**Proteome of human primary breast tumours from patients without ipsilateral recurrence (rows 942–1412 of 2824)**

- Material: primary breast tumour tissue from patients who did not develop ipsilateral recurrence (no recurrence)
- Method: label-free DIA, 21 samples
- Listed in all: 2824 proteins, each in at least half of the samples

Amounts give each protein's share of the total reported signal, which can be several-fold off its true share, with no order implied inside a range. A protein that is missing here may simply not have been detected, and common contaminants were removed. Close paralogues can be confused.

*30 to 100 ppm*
4-aminobutyrate aminotransferase, mitochondrial (ABAT); ATP-binding cassette sub-family D member 3 (ABCD3); ATP-binding cassette sub-family E member 1 (ABCE1); ATP-binding cassette sub-family F member 1 (ABCF1); sn-1-specific diacylglycerol lipase ABHD11 (ABHD11); Abl interactor 1 (ABI1); Target of Nesh-SH3 (ABI3BP); Complex I assembly factor ACAD9, mitochondrial (ACAD9); Golgi resident protein GCP60 (ACBD3); Acyl-coenzyme A thioesterase 9, mitochondrial (ACOT9); Actin-like protein 6A (ACTL6A); Aminoacylase-1 (ACY1); Adenosine kinase (ADK); ADP-ribosylhydrolase ARH3 (ADPRS); N(4)-(beta-N-acetylglucosaminyl)-L-asparaginase (AGA).
Acylglycerol kinase, mitochondrial (AGK); Anterior gradient protein 3 (AGR3); Agrin (AGRN); Protein AHNAK2 (AHNAK2); Axin interactor, dorsalization-associated protein (AIDA); Aminoacyl tRNA synthase complex-interacting multifunctional protein 1 (AIMP1); AH receptor-interacting protein (AIP); Adenylate kinase 4, mitochondrial (AK4); Aldo-keto reductase family 7 member A3 (AKR7A3); CD166 antigen (ALCAM); Aldehyde dehydrogenase family 16 member A1 (ALDH16A1); Mitochondrial 10-formyltetrahydrofolate dehydrogenase (ALDH1L2); Aldehyde dehydrogenase family 3 member A2 (ALDH3A2); Rabankyrin-5 (ANKFY1); AP-1 complex subunit mu-2 (AP1M2).
AP-2 complex subunit sigma (AP2S1); AP-3 complex subunit mu-1 (AP3M1); Apolipoprotein A-II (APOA2); MICOS complex subunit MIC26 (APOO); DCC-interacting protein 13-alpha (APPL1); Arf-GAP with Rho-GAP domain, ANK repeat and PH domain-containing protein 1 (ARAP1); ADP-ribosylation factor 6 (ARF6); ADP-ribosylation factor GTPase-activating protein 2 (ARFGAP2); Arfaptin-1 (ARFIP1); Damage-control phosphatase ARMT1 (ARMT1); Actin-related protein 2/3 complex subunit 3 (ARPC3); Activating signal cointegrator 1 complex subunit 2 (ASCC2); Ubiquitin-like-conjugating enzyme ATG3 (ATG3); Sarcoplasmic/endoplasmic reticulum calcium ATPase 2 (ATP2A2); ATP synthase F(1) complex subunit delta, mitochondrial (ATP5F1D).
ATP synthase peripheral stalk subunit b, mitochondrial (ATP5PB); V-type proton ATPase subunit d 1 (ATP6V0D1); BAG family molecular chaperone regulator 2 (BAG2); Large proline-rich protein BAG6 (BAG6); Brain acid soluble protein 1 (BASP1); 2-oxoisovalerate dehydrogenase subunit alpha, mitochondrial (BCKDHA); Bleomycin hydrolase (BLMH); 3'(2'),5'-bisphosphate nucleotidase 1 (BPNT1); Basigin (BSG); Complement C1r subcomponent (C1R); Complement C2 (C2); Complement C4-B (C4B); C4b-binding protein alpha chain (C4BPA); Complement C5 (C5); Complement component C8 beta chain (C8B).
Complement component C8 gamma chain (C8G); Caprin-1 (CAPRIN1); Cysteine--tRNA ligase, cytoplasmic (CARS1); Calpastatin (CAST); Coiled-coil and C2 domain-containing protein 1A (CC2D1A); Coiled-coil domain-containing protein 166 (CCDC166); Coiled-coil domain-containing protein 22 (CCDC22); Copper chaperone for superoxide dismutase (CCS); Monocyte differentiation antigen CD14 (CD14); CD2-associated protein (CD2AP); Platelet glycoprotein 4 (CD36); HLA class II histocompatibility antigen gamma chain (CD74); CD9 antigen (CD9); Protein CDV3 homolog (CDV3); Liver carboxylesterase 1 (CES1).
Cold-inducible RNA-binding protein (CIRBP); CDGSH iron-sulfur domain-containing protein 2 (CISD2); Tetranectin (CLEC3B); Chloride intracellular channel protein 4 (CLIC4); Chloride intracellular channel protein 6 (CLIC6); CCR4-NOT transcription complex subunit 1 (CNOT1); 2',3'-cyclic-nucleotide 3'-phosphodiesterase (CNP); Bifunctional coenzyme A synthase (COASY); Collagen alpha-1(III) chain (COL3A1); Collagen alpha-4(IV) chain (COL4A4); Collagen alpha-6(VI) chain (COL6A6); Cartilage oligomeric matrix protein (COMP); Coatomer subunit gamma-2 (COPG2); COP9 signalosome complex subunit 2 (COPS2); COP9 signalosome complex subunit 8 (COPS8).
Coronin-1C (CORO1C); Coactosin-like protein (COTL1); Cytochrome c oxidase subunit 6C (COX6C); Copine-1 (CPNE1); Oxygen-dependent coproporphyrinogen-III oxidase, mitochondrial (CPOX); Carboxypeptidase Q (CPQ); Cleavage and polyadenylation specificity factor subunit 1 (CPSF1); Probable serine carboxypeptidase CPVL (CPVL); Crk-like protein (CRKL); Alpha-crystallin B chain (CRYAB); Lambda-crystallin homolog (CRYL1); Tyrosine-protein kinase CSK (CSK); C-terminal-binding protein 1 (CTBP1); Collagen triple helix repeat-containing protein 1 (CTHRC1); Cathepsin B (CTSB).
Cathepsin Z (CTSZ); Cullin-3 (CUL3); Cytochrome c1, heme protein, mitochondrial (CYC1); Dolichyl-diphosphooligosaccharide--protein glycosyltransferase subunit DAD1 (DAD1); Acyl-CoA-binding protein (DBI); Serine/threonine-protein kinase DCLK1 (DCLK1); N(G),N(G)-dimethylarginine dimethylaminohydrolase 1 (DDAH1); Protein DDI1 homolog 2 (DDI2); Spliceosome RNA helicase DDX39B (DDX39B); ATP-dependent RNA helicase DDX3X (DDX3X); Deoxyribose-phosphate aldolase (DERA); Dehydrogenase/reductase SDR family member 7 (DHRS7); DnaJ homolog subfamily B member 11 (DNAJB11); Dynamin-3 (DNM3); Dedicator of cytokinesis protein 8 (DOCK8).
Dihydropyrimidinase-related protein 4 (DPYSL4); Protein Dr1 (DR1); Desmoglein-2 (DSG2); Dual specificity protein phosphatase 23 (DUSP23); Ethylmalonyl-CoA decarboxylase (ECHDC1); Extracellular matrix protein 1 (ECM1); Proteasome adapter and scaffold protein ECM29 (ECPAS); Early endosome antigen 1 (EEA1); Interferon-induced, double-stranded RNA-activated protein kinase (EIF2AK2); Eukaryotic translation initiation factor 3 subunit A (EIF3A); Eukaryotic translation initiation factor 3 subunit D (EIF3D); Eukaryotic translation initiation factor 3 subunit I (EIF3I); Eukaryotic translation initiation factor 3 subunit K (EIF3K); Eukaryotic translation initiation factor 4B (EIF4B); Eukaryotic translation initiation factor 5A-1 (EIF5A).
Elongin-C (ELOC); ER membrane protein complex subunit 1 (EMC1); Echinoderm microtubule-associated protein-like 2 (EML2); Gamma-enolase (ENO2); Band 4.1-like protein 2 (EPB41L2); Bifunctional epoxide hydrolase 2 (EPHX2); Epidermal growth factor receptor substrate 15-like 1 (EPS15L1); Epidermal growth factor receptor kinase substrate 8-like protein 2 (EPS8L2); Endoplasmic reticulum-Golgi intermediate compartment protein 1 (ERGIC1); Ena/VASP-like protein (EVL); Exocyst complex component 4 (EXOC4); Oxaloacetate tautomerase FAHD1, mitochondrial (FAHD1); FERM, ARHGEF and pleckstrin domain-containing protein 1 (FARP1); Phenylalanine--tRNA ligase alpha subunit (FARSA); Fibulin-5 (FBLN5).
Farnesyl pyrophosphate synthase (FDPS); NADPH:adrenodoxin oxidoreductase, mitochondrial (FDXR); Fermitin family homolog 2 (FERMT2); Fermitin family homolog 3 (FERMT3); Peptidyl-prolyl cis-trans isomerase FKBP9 (FKBP9); Protein flightless-1 homolog (FLII); Flotillin-1 (FLOT1); Far upstream element-binding protein 3 (FUBP3); RNA-binding protein FUS (FUS); Ras GTPase-activating protein-binding protein 1 (G3BP1); Glutamine amidotransferase-like class 1 domain-containing protein 3, mitochondrial (GATD3); Glutaryl-CoA dehydrogenase, mitochondrial (GCDH); ATPase GET3 (GET3); Elongation factor G, mitochondrial (GFM1); GDP-L-fucose synthase (GFUS).
Glutathione hydrolase 5 proenzyme (GGT5); Glutamine synthetase (GLUL); GDP-mannose 4,6 dehydratase (GMDS); Glia maturation factor beta (GMFB); Mannose-1-phosphate guanylyltransferase regulatory subunit alpha (GMPPA); GMP synthase [glutamine-hydrolyzing] (GMPS); Guanine nucleotide-binding protein subunit alpha-11 (GNA11); Guanine nucleotide-binding protein subunit alpha-13 (GNA13); Guanine nucleotide-binding protein G(i) subunit alpha-1 (GNAI1); Guanine nucleotide-binding protein G(q) subunit alpha (GNAQ); Guanine nucleotide-binding protein G(I)/G(S)/G(O) subunit gamma-12 (GNG12); Glucosamine-6-phosphate deaminase 1 (GNPDA1); Golgi reassembly-stacking protein 2 (GORASP2); Glycerol-3-phosphate dehydrogenase 1-like protein (GPD1L); COP9 signalosome complex subunit 1 (GPS1).
Glutathione S-transferase theta-1 (GSTT1); Hydroxyacylglutathione hydrolase, mitochondrial (HAGH); Histidine--tRNA ligase, cytoplasmic (HARS1); Hepatocyte growth factor-regulated tyrosine kinase substrate (HGS); Adenosine 5'-monophosphoramidase HINT1 (HINT1); Hydroxymethylglutaryl-CoA lyase, mitochondrial (HMGCL); Heme oxygenase 2 (HMOX2); Heterogeneous nuclear ribonucleoprotein H (HNRNPH1); Heterogeneous nuclear ribonucleoprotein H2 (HNRNPH2); Hematopoietic prostaglandin D synthase (HPGDS); (3R)-3-hydroxyacyl-CoA dehydrogenase (HSD17B8); Hydroxysteroid dehydrogenase-like protein 2 (HSDL2); Serine protease HTRA1 (HTRA1); Insulin-degrading enzyme (IDE); Isocitrate dehydrogenase [NAD] subunit beta, mitochondrial (IDH3B).
Insulin-like growth factor-binding protein complex acid labile subunit (IGFALS); Immunoglobulin heavy constant gamma 3 (IGHG3); Immunoglobulin heavy variable 3-74 (IGHV3-74); Immunoglobulin lambda variable 3-21 (IGLV3-21); Inositol monophosphatase 1 (IMPA1); Inosine-5'-monophosphate dehydrogenase 1 (IMPDH1); Importin-7 (IPO7); Isochorismatase domain-containing protein 1 (ISOC1); Inositol-3-phosphate synthase 1 (ISYNA1); Integrin alpha-V (ITGAV); Integrin beta-4 (ITGB4); Inter-alpha-trypsin inhibitor heavy chain H3 (ITIH3); Isovaleryl-CoA dehydrogenase, mitochondrial (IVD); KN motif and ankyrin repeat domain-containing protein 2 (KANK2); Sickle tail protein homolog (KIAA1217).
Kinesin-like protein KIF13B (KIF13B); Laminin subunit alpha-4 (LAMA4); Ragulator complex protein LAMTOR1 (LAMTOR1); LEM domain-containing protein 2 (LEMD2); LIM domain and actin-binding protein 1 (LIMA1); LIM and cysteine-rich domains protein 1 (LMCD1); Lon protease homolog, mitochondrial (LONP1); Leucine-rich repeat-containing protein 15 (LRRC15); Leucine-rich repeat-containing protein 59 (LRRC59); U6 snRNA-associated Sm-like protein LSm2 (LSM2); U6 snRNA-associated Sm-like protein LSm4 (LSM4); Lymphocyte-specific protein 1 (LSP1); Latent-transforming growth factor beta-binding protein 2 (LTBP2); Acyl-protein thioesterase 1 (LYPLA1); Acyl-protein thioesterase 2 (LYPLA2).
Lysozyme C (LYZ); Microtubule-actin cross-linking factor 1, isoforms 1/2/3/4/5 (MACF1); Melanoma-associated antigen D2 (MAGED2); Protein MAL2 (MAL2); Microtubule-associated protein 1S (MAP1S); Mitogen-activated protein kinase 3 (MAPK3); Microtubule-associated protein RP/EB family member 1 (MAPRE1); Microtubule-associated protein tau (MAPT); Midasin (MDN1); NAD-dependent malic enzyme, mitochondrial (ME2); Methyl-CpG-binding protein 2 (MECP2); Microfibril-associated glycoprotein 4 (MFAP4); Lactadherin (MFGE8); Monoglyceride lipase (MGLL); Matrix Gla protein (MGP).
MICOS complex subunit MIC13 (MICOS13); Matrix metalloproteinase-14 (MMP14); Myeloid cell nuclear differentiation antigen (MNDA); 3-mercaptopyruvate sulfurtransferase (MPST); C-type mannose receptor 2 (MRC2); Double-strand break repair protein MRE11 (MRE11); Large ribosomal subunit protein bL12m (MRPL12); Metastasis-associated protein MTA2 (MTA2); S-methyl-5'-thioadenosine phosphorylase (MTAP); Myeloid-derived growth factor (MYDGF); Myosin-10 (MYH10); Unconventional myosin-VI (MYO6); Marginal zone B- and B1-cell-specific protein (MZB1); Alpha-N-acetylgalactosaminidase (NAGA); Alpha-N-acetylglucosaminidase (NAGLU).
NAD(P)H-hydrate epimerase (NAXE); Nicastrin (NCSTN); Protein NDRG1 (NDRG1); NADH dehydrogenase [ubiquinone] 1 alpha subcomplex subunit 12 (NDUFA12); NADH dehydrogenase [ubiquinone] 1 alpha subcomplex subunit 2 (NDUFA2); Cytochrome c oxidase subunit NDUFA4 (NDUFA4); NADH dehydrogenase [ubiquinone] 1 beta subcomplex subunit 10 (NDUFB10); NADH dehydrogenase [ubiquinone] 1 beta subcomplex subunit 4 (NDUFB4); NADH dehydrogenase [ubiquinone] iron-sulfur protein 5 (NDUFS5); NADH dehydrogenase [ubiquinone] iron-sulfur protein 8, mitochondrial (NDUFS8); NADH dehydrogenase [ubiquinone] flavoprotein 2, mitochondrial (NDUFV2); Nestin (NES); Na(+)/H(+) exchange regulatory cofactor NHE-RF1 (NHERF1); H/ACA ribonucleoprotein complex subunit 2 (NHP2); Protein Niban 2 (NIBAN2).
Protein NipSnap homolog 1 (NIPSNAP1); Deaminated glutathione amidase (NIT1); Nucleoside diphosphate kinase B (NME2); NAD(P) transhydrogenase, mitochondrial (NNT); Nucleolar protein 58 (NOP58); NAD(P)H dehydrogenase [quinone] 1 (NQO1); RNA cytosine C(5)-methyltransferase NSUN2 (NSUN2); Nuclear pore complex protein Nup107 (NUP107); Nuclear pore complex protein Nup155 (NUP155); Nuclear pore membrane glycoprotein 210 (NUP210); Nuclear pore complex protein Nup93 (NUP93); 2'-5'-oligoadenylate synthase 3 (OAS3); Olfactomedin-like protein 3 (OLFML3); Osteomodulin (OMD); Alpha-1-acid glycoprotein 2 (ORM2).
Serine/threonine-protein kinase OSR1 (OXSR1); Prolyl 3-hydroxylase 1 (P3H1); Prolyl 4-hydroxylase subunit alpha-1 (P4HA1); Polyadenylate-binding protein 4 (PABPC4); Platelet-activating factor acetylhydrolase IB subunit beta (PAFAH1B1); Serine/threonine-protein kinase PAK 2 (PAK2); Bifunctional 3'-phosphoadenosine 5'-phosphosulfate synthase 1 (PAPSS1); Protein PAXX (PAXX); Poly(rC)-binding protein 1 (PCBP1); Poly(rC)-binding protein 2 (PCBP2); Propionyl-CoA carboxylase beta chain, mitochondrial (PCCB); Protein-L-isoaspartate O-methyltransferase domain-containing protein 2 (PCMTD2); Proliferating cell nuclear antigen (PCNA); 28 kDa heat- and acid-stable phosphoprotein (PDAP1); 2',5'-phosphodiesterase 12 (PDE12).
Protein disulfide-isomerase A5 (PDIA5); PDZ and LIM domain protein 3 (PDLIM3); PDZ and LIM domain protein 7 (PDLIM7); Astrocytic phosphoprotein PEA-15 (PEA15); Phosphoribosylformylglycinamidine synthase (PFAS); Prefoldin subunit 1 (PFDN1); Prefoldin subunit 2 (PFDN2); ATP-dependent 6-phosphofructokinase, muscle type (PFKM); Profilin-2 (PFN2); Phosphoacetylglucosamine mutase (PGM3); Phosphatidylinositol-binding clathrin assembly protein (PICALM); Polymeric immunoglobulin receptor (PIGR); Peptidyl-prolyl cis-trans isomerase NIMA-interacting 1 (PIN1); Presequence protease, mitochondrial (PITRM1); 5'-3' exonuclease PLD3 (PLD3).
Pleckstrin homology domain-containing family O member 2 (PLEKHO2); Procollagen-lysine,2-oxoglutarate 5-dioxygenase 1 (PLOD1); Pyridoxal phosphate homeostasis protein (PLPBP); Phosphomevalonate kinase (PMVK); DNA polymerase beta (POLB); Serum paraoxonase/arylesterase 1 (PON1); Phosphopantothenate--cysteine ligase (PPCS); Peptidyl-prolyl cis-trans isomerase-like 3 (PPIL3); Protein phosphatase 1F (PPM1F); Protein phosphatase methylesterase 1 (PPME1); Serine/threonine-protein phosphatase PP1-alpha catalytic subunit (PPP1CA); Serine/threonine-protein phosphatase PP1-beta catalytic subunit (PPP1CB); Serine/threonine-protein phosphatase 2A 55 kDa regulatory subunit B alpha isoform (PPP2R2A); Palmitoyl-protein thioesterase 1 (PPT1); Lysosomal Pro-X carboxypeptidase (PRCP).
5'-AMP-activated protein kinase catalytic subunit alpha-1 (PRKAA1); cAMP-dependent protein kinase type I-alpha regulatory subunit (PRKAR1A); Protein arginine N-methyltransferase 1 (PRMT1); U4/U6 small nuclear ribonucleoprotein Prp31 (PRPF31); Pre-mRNA-processing factor 6 (PRPF6); Protein PRRC1 (PRRC1); Proteasome subunit alpha type-4 (PSMA4); Proteasome subunit alpha type-7 (PSMA7); Proteasome subunit beta type-10 (PSMB10); Proteasome subunit beta type-5 (PSMB5); Proteasome subunit beta type-8 (PSMB8); 26S proteasome non-ATPase regulatory subunit 1 (PSMD1); 26S proteasome non-ATPase regulatory subunit 4 (PSMD4); Proteasome inhibitor PI31 subunit (PSMF1); Prostacyclin synthase (PTGIS).
Tyrosine-protein phosphatase non-receptor type 1 (PTPN1); Tyrosine-protein phosphatase non-receptor type 23 (PTPN23); Tyrosine-protein phosphatase non-receptor type 4 (PTPN4); Tyrosine-protein phosphatase non-receptor type 6 (PTPN6); Transcriptional activator protein Pur-alpha (PURA); Apoptosis-associated speck-like protein containing a CARD (PYCARD); Pyrroline-5-carboxylate reductase 1, mitochondrial (PYCR1); Queuosine 5'-phosphate N-glycosylase/hydrolase (QNG1); Sulfhydryl oxidase 1 (QSOX1); Ras-related protein Rab-10 (RAB10); Ras-related protein Rab-18 (RAB18); Ras-related protein Rab-21 (RAB21); Ras-related protein Rab-5C (RAB5C); Ras-related protein Rab-6A (RAB6A); Ras-related C3 botulinum toxin substrate 2 (RAC2).
UV excision repair protein RAD23 homolog B (RAD23B); Ran-specific GTPase-activating protein (RANBP1); E3 SUMO-protein ligase RanBP2 (RANBP2); Ran GTPase-activating protein 1 (RANGAP1); RNA-binding motif protein, X chromosome (RBMX); Protein RCC2 (RCC2); Reticulocalbin-1 (RCN1); ATP-dependent DNA helicase Q1 (RECQL); Transcription factor p65 (RELA); Antiviral innate immune response receptor RIG-I (RIGI); Replication protein A 70 kDa DNA-binding subunit (RPA1); Large ribosomal subunit protein eL18 (RPL18); Large ribosomal subunit protein eL21 (RPL21); Large ribosomal subunit protein eL32 (RPL32); Large ribosomal subunit protein eL34 (RPL34).
Large ribosomal subunit protein eL38 (RPL38); Large ribosomal subunit protein uL18 (RPL5); Large ribosomal subunit protein uL10 (RPLP0); Small ribosomal subunit protein eS12 (RPS12); Small ribosomal subunit protein uS19 (RPS15); Small ribosomal subunit protein eS21 (RPS21); Small ribosomal subunit protein uS12 (RPS23); Small ribosomal subunit protein eS28 (RPS28); Ras-related protein R-Ras (RRAS); SUMO-activating enzyme subunit 1 (SAE1); Sorting and assembly machinery component 50 homolog (SAMM50); Small COPII coat GTPase SAR1A (SAR1A); Small COPII coat GTPase SAR1B (SAR1B); Secretory carrier-associated membrane protein 3 (SCAMP3); Lysosome membrane protein 2 (SCARB2).
Retinoid-inducible serine carboxypeptidase (SCPEP1); Protein scribble homolog (SCRIB); Signal peptidase complex catalytic subunit SEC11A (SEC11A); SEC14-like protein 2 (SEC14L2); Protein transport protein Sec16A (SEC16A); Protein transport protein Sec24D (SEC24D); Plasma serine protease inhibitor (SERPINA5); Corticosteroid-binding globulin (SERPINA6); Alpha-2-antiplasmin (SERPINF2); Splicing factor 3B subunit 2 (SF3B2); N-sulphoglucosamine sulphohydrolase (SGSH); Endophilin-B1 (SH3GLB1); Endophilin-B2 (SH3GLB2); Superkiller complex protein 2 (SKIC2); Tricarboxylate transport protein, mitochondrial (SLC25A1).
Electrogenic aspartate/glutamate antiporter SLC25A12, mitochondrial (SLC25A12); Electrogenic aspartate/glutamate antiporter SLC25A13, mitochondrial (SLC25A13); ADP/ATP translocase 2 (SLC25A5); Amino acid transporter heavy chain SLC3A2 (SLC3A2); SRA stem-loop-interacting RNA-binding protein, mitochondrial (SLIRP); Stromal membrane-associated protein 2 (SMAP2); U1 small nuclear ribonucleoprotein A (SNRPA); Sorting nexin-12 (SNX12); Sorting nexin-3 (SNX3); Sorting nexin-9 (SNX9); Sorbin and SH3 domain-containing protein 2 (SORBS2); SPARC (SPARC); Sepiapterin reductase (SPR); Spermidine synthase (SRM); Signal recognition particle subunit SRP68 (SRP68).
Serine/arginine-rich splicing factor 9 (SRSF9); Single-stranded DNA-binding protein, mitochondrial (SSBP1); Protein phosphatase Slingshot homolog 3 (SSH3); Translocon-associated protein subunit delta (SSR4); Signal transducer and activator of transcription 2 (STAT2); Stomatin-like protein 2, mitochondrial (STOML2); Syntaxin-7 (STX7); Syntaxin-binding protein 2 (STXBP2); Inactive C-alpha-formylglycine-generating enzyme 2 (SUMF2); SUN domain-containing protein 2 (SUN2); Surfeit locus protein 4 (SURF4); Tapasin (TAPBP); Protein TFG (TFG); Mitochondrial import inner membrane translocase subunit Tim13 (TIMM13); Tubulointerstitial nephritis antigen-like (TINAGL1).
Transmembrane emp24 domain-containing protein 9 (TMED9); Transmembrane protein 205 (TMEM205); Lamina-associated polypeptide 2, isoforms beta/gamma (TMPO); Thymosin beta-4 (TMSB4X); Thiol S-methyltransferase TMT1A (TMT1A); Transportin-1 (TNPO1); Toll-interacting protein (TOLLIP); Target of Myb1 membrane trafficking protein (TOM1); Mitochondrial import receptor subunit TOM22 homolog (TOMM22); Mitochondrial import receptor subunit TOM40 homolog (TOMM40); Mitochondrial import receptor subunit TOM70 (TOMM70); TP53-binding protein 1 (TP53BP1); Tripeptidyl-peptidase 2 (TPP2); Nucleoprotein TPR (TPR); Translationally-controlled tumor protein (TPT1).
E3 ubiquitin/ISG15 ligase TRIM25 (TRIM25); Thioredoxin (TXN); UDP-N-acetylhexosamine pyrophosphorylase (UAP1); SUMO-activating enzyme subunit 2 (UBA2); NEDD8-activating enzyme E1 catalytic subunit (UBA3); Ubiquitin-like modifier-activating enzyme 6 (UBA6); Ubiquitin-associated protein 2-like (UBAP2L); Ubiquitin-conjugating enzyme E2 K (UBE2K); UBX domain-containing protein 1 (UBXN1); Ubiquitin carboxyl-terminal hydrolase isozyme L3 (UCHL3); Ubiquitin carboxyl-terminal hydrolase isozyme L5 (UCHL5); Ubiquitin-fold modifier 1 (UFM1); Uridine 5'-monophosphate synthase (UMPS); Protein unc-45 homolog A (UNC45A); Cytochrome b-c1 complex subunit 7 (UQCRB).
Ubiquitin carboxyl-terminal hydrolase 7 (USP7); Utrophin (UTRN); Intermembrane lipid transfer protein VPS13C (VPS13C); Vacuolar protein sorting-associated protein 4B (VPS4B); von Willebrand factor A domain-containing protein 5A (VWA5A); Zinc finger CCCH-type antiviral protein 1 (ZC3HAV1).